# LACS6, Long chain acyl-CoA synthetase 6, peroxisomal in Arabidopsis thaliana

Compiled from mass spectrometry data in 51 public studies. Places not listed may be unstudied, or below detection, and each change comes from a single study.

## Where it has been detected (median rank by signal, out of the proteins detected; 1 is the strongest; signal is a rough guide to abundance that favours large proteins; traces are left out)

  root — no. 780 of 5700 (6 studies, 290 to 1700)
  seed — no. 940 of 4400 (2 studies, 650 to 1200)
  cell suspension culture — no. 1000 of 4800 (1 study)
  leaf epidermis — no. 1200 of 3700 (1 study)
  leaf epidermis (Arabidopsis thaliana with Fusarium graminearum) — no. 1300 of 3600 (1 study)
  shoot — no. 1600 of 5200 (4 studies, 690 to 2100)
  mature pollen — no. 1500 of 3700 (1 study)
  leaf — no. 1400 of 3100 (7 studies, 1100 to 2400)
  seedling — no. 1800 of 3900 (14 studies, middle half 910 to 2300)
  dry seed — no. 1600 of 2800 (1 study)
  seedling (Arabidopsis thaliana with Actinacidiphila cocklensis) — no. 1500 of 2400 (1 study)
  seedling (Arabidopsis thaliana with Actinacidiphila bryophytorum) — no. 1500 of 2400 (1 study)
  cultured cells — no. 1900 of 3500 (3 studies, 1200 to 2600)
  whole plant — no. 2300 of 4600 (5 studies, 1500 to 4100)
  rosette — no. 2900 of 4600 (2 studies, 2100 to 3700)

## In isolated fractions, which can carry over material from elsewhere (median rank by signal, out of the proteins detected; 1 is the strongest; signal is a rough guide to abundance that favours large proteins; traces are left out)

  pollen, mitochondria — no. 180 of 880 (1 study)
  chloroplasts — no. 720 of 3700 (1 study)
  leaf, membranes — no. 730 of 2600 (1 study)
  root, plasma membrane — no. 1200 of 4800 (1 study)

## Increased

  pNHP1 line vs wild type — leaves of 28-day-old Arabidopsis thaliana plants — 1.5x (n=3)
  pNHP2 line vs wild type — leaves of 28-day-old Arabidopsis thaliana plants — 1.6x (n=3)
  imbibed (48 h) vs after-ripened seeds, monosomal fraction — seeds of Arabidopsis thaliana accession Col-0 — 3.2x (n=3)
  imbibed (48 h) vs freshly harvested seeds, polysomal fraction — seeds of Arabidopsis thaliana accession Col-0 — 6.4x (n=3)
  150 mM NaCl for 2 days vs untreated, in Col-0 — seedlings of Arabidopsis thaliana Col-0 — 1.7x (n=3)
  lincomycin vs untreated, in Col-0 — 6-day-old Arabidopsis thaliana Col-0 seedlings — 2x (n=3)
  lincomycin vs untreated, in gun1-102 mutant — 6-day-old Arabidopsis thaliana gun1-102 mutant seedlings — 2.4x (n=3)
  var1-1 mutant vs wild type, under cold stress at 12 °C — whole Arabidopsis thaliana plants — 2.2x (n=3)
  nitrogen starvation vs control with nitrogen, in atg5 knockout — Arabidopsis thaliana plants — 1.9x (n=4)
  nitrogen starvation vs control with nitrogen, in atg7 knockout — Arabidopsis thaliana plants — 1.7x (n=4)
  nitrogen starvation vs control with nitrogen, in atg8 nine-gene mutant — Arabidopsis thaliana plants — 1.9x (n=4)

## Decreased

  72 h vs 48 h after imbibition — seeds of Arabidopsis thaliana Col-0 — 7.5x (n=3)
  Cvi-0 vs Col-0, imbibed seeds, monosomal fraction — seeds of Arabidopsis thaliana accession Cvi-0 vs seeds of Arabidopsis thaliana accession Col-0 — 2.2x (n=3)
  Cvi-0 vs Col-0, imbibed seeds, polysomal fraction — seeds of Arabidopsis thaliana accession Cvi-0 vs seeds of Arabidopsis thaliana accession Col-0 — 2.4x (n=3)
  48 h white light vs 0 h (etiolated) — whole seedlings of Arabidopsis thaliana Col-0 grown 3 days in the dark — 1.7x (n=3)
  72 h white light vs 0 h (etiolated) — whole seedlings of Arabidopsis thaliana Col-0 grown 3 days in the dark — 1.6x (n=3)
  96 h white light vs 0 h (etiolated) — whole seedlings of Arabidopsis thaliana Col-0 grown 3 days in the dark — 1.9x (n=3)

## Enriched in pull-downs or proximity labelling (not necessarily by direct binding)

  5PCP-InsP5 bead pull-down vs control beads — roots of 3-week-old Arabidopsis thaliana seedlings — quantified only in InsP7 analog beads (n=2)
  mRACE pull-down of MTF-labelled mitochondria vs wild-type negative control, seedlings — mRACE affinity purifications from seedlings of Arabidopsis thaliana — 2.2x (n=4)
  3HA-FBW2 pull-down in ago1-27 mutant vs Col-0 control — anti-HA immunoprecipitates from Arabidopsis thaliana seedlings — 8.1x (n=4)
  5PCP-InsP5 bead pull-down vs control beads — shoots of 3-week-old Arabidopsis thaliana seedlings — quantified only in InsP7 analog beads (n=2)